Vacuolar-sorting protein SNF8 (SNF8), Homo sapiens (entries 1 to 258 of 516)

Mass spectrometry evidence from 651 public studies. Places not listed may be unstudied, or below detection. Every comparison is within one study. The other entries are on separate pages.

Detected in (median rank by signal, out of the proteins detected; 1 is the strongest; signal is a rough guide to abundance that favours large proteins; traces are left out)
* DKFZ-BT66 cells: rank 120 of 5700 (1 study)
* LN-18 cells: rank 140 of 2300 (1 study)
* iPSC-derived dopaminergic neurons: rank 1100 of 8800 (1 study)
* Flp-In T-REx 293 cells: rank 1400 of 8300 (1 study)
* HepaRG cells: rank 690 of 1800 (1 study)
* mammary xenograft tumor (Homo sapiens with Mus musculus): rank 1800 of 8100 (1 study)
* bronchoalveolar lavage fluid: rank 1300 of 4600 (1 study)
* MAST109 cells: rank 1900 of 8700 (1 study)
* germinal vesicle oocytes: rank 1600 of 6000 (1 study)
* Mast97 cells: rank 1900 of 8700 (1 study)
* kidney: rank 1600 of 6400 (1 study)
* CHME3 cells: rank 1300 of 3800 (1 study)
* 2-cell embryo: rank 1700 of 6100 (1 study)
* tear fluid: rank 1200 of 3000 (5 studies, 960 to 2000)
* KCNR cells: rank 2000 of 8700 (1 study)
* blastocyst: rank 1700 of 5800 (1 study)
* telencephalic organoids: rank 1700 of 5900 (1 study)
* iPSC-derived neuronal cells: rank 2000 of 7600 (1 study)
* neurons: rank 1700 of 5800 (1 study)
* skeletal muscle: rank 1500 of 4200 (5 studies, 340 to 2000)
* HLE-B3 cells: rank 1600 of 4600 (1 study)
* patient-derived tumoroids: rank 1900 of 6600 (1 study)
* Hs 578T cells: rank 1700 of 5500 (1 study)
* cardiac microtissues: rank 1300 of 2800 (1 study)
* double-positive cells: rank 1800 of 5800 (1 study)
* iPSC-derived microglia: rank 1900 of 6500 (3 studies, 1800 to 2700)
* cerebral organoids: rank 2100 of 7500 (3 studies, 1800 to 2600)
* NB1 cells: rank 2200 of 8300 (2 studies, 2100 to 2400)
* iPSC-derived midbrain progenitor cells: rank 2100 of 6700 (1 study)
* SW1463 cells: rank 2400 of 8600 (1 study)
* SK-N-BE(2) cells: rank 2300 of 7600 (1 study)
* ovarian clear cell carcinoma cells: rank 2000 of 6100 (1 study)
* KURAMOCHI cells: rank 1900 of 5100 (1 study)
* lymphoma cell lines: rank 2500 of 9100 (1 study)
* H1299 cells: rank 2300 of 7500 (2 studies, 2000 to 2600)
* jejunal enterocytes: rank 2100 of 6200 (1 study)
* microglia: rank 2300 of 7200 (1 study)
* heart left ventricle: rank 2000 of 5600 (2 studies, 1300 to 2600)
* MOLM-13 cells: rank 2300 of 7600 (2 studies, 2000 to 2700)
* ML-2 cells: rank 2000 of 5800 (1 study)
* ES-2 cells: rank 1900 of 4800 (1 study)
* pancreatic stroma: rank 1200 of 2000 (1 study)
* brain organoids (Homo sapiens with Oropouche virus): rank 2000 of 5200 (1 study)
* EGI-1 cells: rank 2100 of 5800 (1 study)
* MEL202 R625G-DEG cells: rank 2500 of 7900 (1 study)
* THP-1 cells: rank 2200 of 6000 (11 studies, middle half 2000 to 2700)
* liver metastasis: rank 2300 of 7000 (1 study)
* Flp-In 293 cells: rank 2500 of 7700 (1 study)
* IGROV1 cells: rank 2000 of 5200 (1 study)
* articular chondrocytes: rank 2500 of 7200 (1 study)
* dermal microvascular endothelial cells: rank 2300 of 6500 (1 study)
* myocardium: rank 2200 of 6000 (1 study)
* H460 cells: rank 2400 of 6500 (1 study)
* cartilage chondrocytes: rank 1600 of 3100 (1 study)
* osteoblasts: rank 2500 of 7100 (1 study)
* giant cell tumor of bone cells: rank 2500 of 7000 (1 study)
* stratum corneum: rank 1800 of 3500 (1 study)
* cholangiocytes: rank 2600 of 7500 (1 study)
* Jurkat cells: rank 2400 of 6500 (15 studies, middle half 1600 to 3000)
* HT-29 cells: rank 2700 of 8300 (4 studies, 1600 to 3600)
* THP-1 cells (Homo sapiens with Mycobacterium marinum): rank 1700 of 3100 (1 study)
* skin: rank 2200 of 5200 (3 studies, 2000 to 3100)
* U1 cells (Homo sapiens with Human immunodeficiency virus 1): rank 2400 of 6400 (1 study)
* BT-474 cells: rank 2300 of 5800 (4 studies, 1600 to 2800)
* T2 cells: rank 2100 of 4700 (1 study)
* gingival crevicular fluid (Homo sapiens with microbial community): rank 1500 of 2500 (1 study)
* lung: rank 2600 of 7300 (4 studies, 2600 to 3400)
* DLD-1 cells: rank 2900 of 8900 (3 studies, 2000 to 3300)
* jejunal mucosa: rank 2500 of 6400 (1 study)
* HEK293 Flp-In cells: rank 2800 of 8400 (1 study)
* Caco-2 cells (Homo sapiens with Severe acute respiratory syndrome coronavirus 2): rank 2400 of 6300 (2 studies, 1900 to 2900)
* pleura: rank 2300 of 5500 (1 study)
* bone marrow mesenchymal stem cells: rank 2600 of 7100 (1 study)
* SK-MEL-2 cells: rank 2500 of 6600 (1 study)
* anterior lens capsule: rank 2300 of 5500 (1 study)
* cardiac organoids: rank 2300 of 5200 (2 studies, 2000 to 2500)
* SUP-T1 cells: rank 1600 of 2700 (2 studies, 1300 to 2000)
* T-REx-293 cells: rank 2600 of 7100 (2 studies, 2600 to 2700)
* RMG-1 cells: rank 1600 of 2500 (1 study)
* A375R cells: rank 2400 of 5600 (1 study)
* mammary epithelial and breast cancer cell lines: rank 2100 of 4300 (1 study)
* mature monocyte-derived dendritic cells (Homo sapiens with human herpesvirus 1): rank 1900 of 3800 (1 study)
* mature monocyte-derived dendritic cells: rank 1900 of 3800 (1 study)
* SNU-C5 cells (Homo sapiens with Escherichia coli): rank 3000 of 9100 (1 study)
* SNU-C5 cells: rank 2800 of 8000 (1 study)
* hepatic progenitor cells: rank 1800 of 3400 (1 study)
* embryonic stem cells: rank 3000 of 9000 (3 studies, 1900 to 4200)
* cultured breast cell line: rank 2700 of 6900 (1 study)
* aortic valve: rank 2000 of 3800 (1 study)
* glioblastoma cells: rank 3000 of 8700 (2 studies, 2700 to 3300)
* exocrine pancreas: rank 2500 of 5800 (2 studies, 2300 to 2600)
* skin organoid epidermis: rank 2700 of 7100 (1 study)
* U-937 cells: rank 2600 of 6400 (3 studies, 2200 to 3800)
* Calu-3 cells (Homo sapiens with Severe acute respiratory syndrome coronavirus 2): rank 2800 of 7400 (3 studies, 2400 to 3000)
* AML cells: rank 2600 of 6300 (2 studies, 2000 to 3100)
* monocyte-derived macrophages: rank 2500 of 5700 (6 studies, 1800 to 4400)
* HEK293T cells: rank 2700 of 7000 (21 studies, middle half 2200 to 3200)
* skeletal muscle myotubes: rank 1900 of 3300 (1 study)
* SIG-M5 cells: rank 2500 of 5800 (1 study)
* MEG-01 cells: rank 2800 of 7300 (2 studies)
* NIH:OVCAR-3 cells: rank 2300 of 4900 (1 study)
* SET-2 cells: rank 2500 of 5900 (1 study)
* Calu-3 cells: rank 2800 of 7400 (2 studies, 2700 to 3000)
* prostate cancer cells: rank 3200 of 9600 (1 study)
* colorectal tumor: rank 2600 of 6100 (3 studies, 2100 to 3400)
* iPSC-derived neural cells: rank 3000 of 8300 (1 study)
* lung adenocarcinoma cells: rank 2800 of 7100 (2 studies, 2700 to 2900)
* A549 cells (Homo sapiens with Influenza A virus): rank 3100 of 8600 (3 studies, 2600 to 6000)
* OCI-AML5 cells: rank 2600 of 5900 (1 study)
* Caco-2 cells: rank 2400 of 5200 (5 studies, 1800 to 4100)
* SK-OV-3 cells: rank 2300 of 4900 (2 studies, 1800 to 2900)
* mature monocyte-derived dendritic cells (Homo sapiens with human herpesvirus 2): rank 2100 of 3800 (1 study)
* HepG2 cells: rank 2900 of 7700 (11 studies, middle half 2600 to 4100)
* prostate cancer organoids: rank 2800 of 7100 (1 study)
* SNU-387 cells: rank 2700 of 6300 (2 studies, 2400 to 3000)
* trophectoderm-like cells: rank 3100 of 8600 (1 study)
* SW620 cells: rank 2800 of 6800 (3 studies, 2600 to 4300)
* A549 cells (Homo sapiens with Simian adenovirus Y25 with Severe acute respiratory syndrome coronavirus 2): rank 2700 of 6400 (1 study)
* teratoma: rank 2000 of 3400 (1 study)
* Ewing sarcoma xenograft tumors (Homo sapiens with Mus musculus): rank 2500 of 5600 (1 study)
* colon cancer cells: rank 2700 of 6100 (1 study)
* epidermis of skin equivalent: rank 2100 of 3700 (1 study)
* NB4 cells: rank 2600 of 6000 (1 study)
* osteosarcoma cells: rank 2900 of 7100 (1 study)
* hTERT RPE-1 cells: rank 3000 of 7800 (2 studies, 2200 to 3900)
* iPSC-derived macrophages: rank 2500 of 5300 (3 studies, 1900 to 4100)
* PLB-985 cells: rank 2600 of 5900 (1 study)
* pancreatic tumor: rank 3100 of 8200 (2 studies, 2800 to 3500)
* LPS141 cells: rank 2800 of 6600 (1 study)
* THP-1 macrophages: rank 2600 of 5500 (6 studies, 1800 to 3000)
* CD34+ hematopoietic stem/progenitor cells: rank 2900 of 7000 (1 study)
* HaCaT cells: rank 3200 of 8400 (3 studies, 2700 to 4300)
* neural progenitor cells: rank 3000 of 7300 (3 studies, 2400 to 3800)
* differentiated neural progenitor cells: rank 2700 of 5900 (1 study)
* oral squamous cell carcinoma: rank 2400 of 4600 (1 study)
* MOLT-4 cells: rank 2700 of 6100 (1 study)
* Mono-Mac-6 cells: rank 2700 of 6000 (1 study)
* induced neurons: rank 2900 of 6700 (4 studies, 2000 to 3600)
* Merkel cell carcinoma xenograft tumor (Homo sapiens with Mus musculus): rank 3700 of 11000 (1 study)
* T cells: rank 2400 of 4400 (3 studies, 1900 to 3400)
* neutrophils: rank 1900 of 3000 (3 studies, 520 to 2200)
* leukemic stem/progenitor cells: rank 3100 of 7800 (1 study)
* HL-60 cells: rank 2700 of 5700 (3 studies, 2100 to 3300)
* HMy2.C1R cells: rank 3100 of 7700 (1 study)
* WM239A cells: rank 3000 of 7200 (1 study)
* monocyte-derived mature dendritic cells: rank 2200 of 3900 (1 study)
* mobilized peripheral blood CD34+ cells: rank 3300 of 8300 (1 study)
* monocyte-derived mature dendritic cells (Homo sapiens with Human alphaherpesvirus 1): rank 2200 of 3900 (1 study)
* blood platelets: rank 2200 of 3700 (2 studies, 1800 to 2600)
* NCI-H2030 cells: rank 2700 of 5600 (2 studies, 2000 to 3400)
* liver: rank 2500 of 4800 (12 studies, middle half 2400 to 3100)
* A2780 cells: rank 3100 of 7300 (3 studies, 1400 to 3400)
* intestinal organoid monolayers (Homo sapiens with microbial community): rank 2900 of 6300 (1 study)
* interventricular septum: rank 2700 of 5400 (1 study)
* naive pluripotent stem cells: rank 2400 of 4300 (1 study)
* trophoblast stem cells: rank 2600 of 5200 (2 studies, 2500 to 2700)
* monocyte-derived mature dendritic cells (Homo sapiens with Human alphaherpesvirus 2): rank 2300 of 3900 (1 study)
* BE(2)-C cells: rank 2700 of 5400 (2 studies, 2100 to 3300)
* OVSAHO cells: rank 2600 of 5000 (1 study)
* HCT116 cells: rank 2900 of 6500 (20 studies, middle half 2500 to 3500)
* Kasumi-1 cells: rank 2500 of 4500 (3 studies, 2100 to 3100)
* HPB-ALL cells: rank 2100 of 3200 (1 study)
* MCF-7 cells: rank 3000 of 6600 (17 studies, middle half 2700 to 3600)
* HFFF2 cells: rank 3000 of 6700 (1 study)
* HFF-1 cells: rank 3000 of 6500 (2 studies, 2700 to 3200)
* SH-SY5Y cells: rank 3200 of 7500 (11 studies, middle half 2500 to 3600)
* OPM-2 cells: rank 3300 of 8100 (1 study)
* LOUCY cells: rank 2200 of 3600 (1 study)
* 22Rv1 cells: rank 2900 of 6000 (3 studies, 980 to 3500)
* left ventricle: rank 2600 of 5000 (5 studies, 1900 to 4100)
* cancer cell lines: rank 3100 of 6900 (2 studies, 2100 to 4100)
* OCI-AML2 cells: rank 2700 of 5200 (2 studies, 2400 to 3000)
* MV4-11 cells: rank 3000 of 6700 (5 studies, 1900 to 3200)
* JJN-3 cells: rank 3400 of 8400 (1 study)
* kidney cortex: rank 2900 of 6200 (1 study)
* THP-1 macrophages (Homo sapiens with Vaccinia virus): rank 3200 of 7200 (1 study)
* A549 cells: rank 3200 of 7300 (18 studies, middle half 2700 to 3800)
* GSC456 glioblastoma stem cells: rank 3100 of 7000 (1 study)
* U2OS cells: rank 3100 of 7000 (10 studies, middle half 2700 to 3500)
* primary hepatocytes: rank 2700 of 5400 (2 studies, 2600 to 2800)
* IMR-90 cells: rank 3200 of 7500 (1 study)
* embryoid bodies: rank 3200 of 7200 (1 study)
* low-density neutrophils: rank 2100 of 3100 (1 study)
* bone marrow plasma cells: rank 2900 of 5900 (1 study)
* BT-549 cells: rank 2900 of 5900 (4 studies, 800 to 3600)
* PL-21 cells: rank 2900 of 5700 (1 study)
* pancreatic islets: rank 3200 of 6900 (1 study)
* A431 cells: rank 3000 of 6200 (2 studies, 1900 to 4100)
* RS4;11 cells: rank 2900 of 5800 (1 study)
* colorectal adenoma: rank 2800 of 5200 (2 studies, 2500 to 3000)
* lung tumor: rank 3100 of 6600 (3 studies, 2500 to 3900)
* kidney tubulointerstitium: rank 3200 of 6800 (1 study)
* LP-1 cells: rank 3500 of 8100 (1 study)
* K029A cells: rank 3100 of 6600 (1 study)
* urinary bladder: rank 2600 of 4600 (1 study)
* jejunal enteroids: rank 3200 of 6700 (1 study)
* pericytes (Homo sapiens with Human immunodeficiency virus 1 with Severe acute respiratory syndrome coronavirus 2): rank 3100 of 6500 (1 study)
* pericytes (Homo sapiens with Severe acute respiratory syndrome coronavirus 2): rank 3100 of 6500 (1 study)
* KG-1a cells: rank 3000 of 6000 (1 study)
* HFFF2 cells (Homo sapiens with Human betaherpesvirus 5): rank 3200 of 6800 (1 study)
* OMM2.5 cells: rank 2200 of 3400 (1 study)
* melanoma: rank 3300 of 7400 (2 studies, 2700 to 3900)
* MCF10A cells: rank 3300 of 7300 (4 studies, 920 to 4000)
* pancreatic cancer cell lines: rank 2300 of 3500 (1 study)
* HUVEC: rank 3400 of 7500 (4 studies, 2300 to 4100)
* T47D cells: rank 3000 of 5900 (3 studies, 3000 to 3300)
* fibroblasts: rank 3200 of 6800 (5 studies, 2700 to 4200)
* sperm: rank 3200 of 6800 (2 studies, 2600 to 3800)
* EOL-1 cells: rank 3000 of 5900 (1 study)
* KARPAS-45 cells: rank 2300 of 3400 (1 study)
* left atrium: rank 2900 of 5300 (1 study)
* NCI-H292 cells: rank 3000 of 6000 (1 study)
* iPSC-derived neurons: rank 3200 of 6800 (6 studies, 2400 to 4900)
* P12-ICHIKAWA cells: rank 2300 of 3300 (1 study)
* pericytes: rank 3200 of 6500 (1 study)
* MRC-5 cells: rank 3000 of 5900 (1 study)
* SaOS-2 cells: rank 2900 of 5400 (2 studies, 1800 to 4000)
* neural stem cells: rank 3600 of 8400 (2 studies, 3500 to 3800)
* LS180 cells: rank 4100 of 11000 (1 study)
* A549-hACE2 cells (Homo sapiens with Severe acute respiratory syndrome coronavirus 2): rank 3300 of 6700 (1 study)
* SK-MEL-147 cells: rank 3600 of 8000 (1 study)
* A549-hACE2 cells: rank 3300 of 6700 (1 study)
* SW480 cells: rank 3400 of 7400 (6 studies, 1900 to 4500)
* bone marrow mesenchymal progenitor cells: rank 2300 of 3500 (1 study)
* SKM-1 cells: rank 3100 of 6000 (1 study)
* olfactory mucosa: rank 2300 of 3300 (1 study)
* hepatocytes: rank 2700 of 4500 (1 study)
* SNU-423 cells: rank 3300 of 6600 (1 study)
* pancreatic neuroendocrine neoplasm: rank 3400 of 7000 (1 study)
* A375 cells: rank 3200 of 6200 (9 studies, middle half 2800 to 3600)
* Huh7 cells (Homo sapiens with MERS coronavirus): rank 3300 of 6900 (1 study)
* SK-MEL-28 cells: rank 4200 of 11000 (1 study)
* HEL92.1.7 cells: rank 3100 of 5800 (1 study)
* HEK293 cells: rank 3400 of 7100 (28 studies, middle half 2900 to 3900)
* colorectal cancer organoids: rank 3200 of 6300 (2 studies, 2400 to 4000)
* MDA-MB-231 cells: rank 3100 of 5900 (15 studies, middle half 2200 to 3800)
* heart: rank 2700 of 4300 (2 studies, 2600 to 2700)
* skin fibroblasts: rank 3300 of 6700 (2 studies, 2900 to 3700)
* soleus muscle: rank 2400 of 3600 (1 study)
* CaOV3 cells: rank 2900 of 5000 (1 study)
* KG-1 cells: rank 3200 of 6000 (1 study)
* transplanted colon organoids: rank 2800 of 4700 (1 study)
* coronary artery smooth muscle cells: rank 2400 of 3600 (2 studies, 2300 to 2600)
* femoral artery: rank 2500 of 3600 (1 study)
* HEK293A cells: rank 2700 of 4400 (1 study)
* K562 cells: rank 3300 of 6500 (16 studies, middle half 3100 to 3600)
* keratinocytes: rank 2900 of 4900 (1 study)
* LX-2 cells: rank 3500 of 7300 (2 studies, 2600 to 4500)
* stem cell-derived cardiomyocyte aggregates: rank 2600 of 4000 (1 study)
* dermal fibroblasts: rank 3200 of 5800 (7 studies, 1700 to 5300)
* peripheral blood mononuclear cells: rank 3200 of 6100 (4 studies, 3000 to 3800)
* MCF7 and T47D cells: rank 3600 of 7400 (1 study)
* blood neutrophils: rank 2700 of 4200 (4 studies, 2600 to 2800)
* HaCaT cells (Homo sapiens with Human alphaherpesvirus 1): rank 3200 of 5800 (1 study)
* glioma stem cells: rank 3800 of 8500 (2 studies, 2800 to 4900)
* 293T cells: rank 3600 of 7600 (1 study)
* white matter: rank 3500 of 6900 (1 study)
* MRC-5 cells (Homo sapiens with Simian adenovirus Y25 with Severe acute respiratory syndrome coronavirus 2): rank 3200 of 5900 (1 study)